# BRK1 – BRICK1 subunit of SCAR/WAVE actin nucleating complex in Macaca fascicularis

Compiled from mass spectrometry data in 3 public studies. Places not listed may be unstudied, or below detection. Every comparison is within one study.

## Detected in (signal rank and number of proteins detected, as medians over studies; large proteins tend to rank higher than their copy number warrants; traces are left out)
spinal cord [#1300 of 5200 (1 study)]
cerebral cortex [#1400 of 5300 (1 study)]
liver [#2900 of 4300 (1 study)]

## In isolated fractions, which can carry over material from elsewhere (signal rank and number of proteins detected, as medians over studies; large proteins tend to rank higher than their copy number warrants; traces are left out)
cerebral cortex, synaptosomes [#1000 of 7900 (1 study)]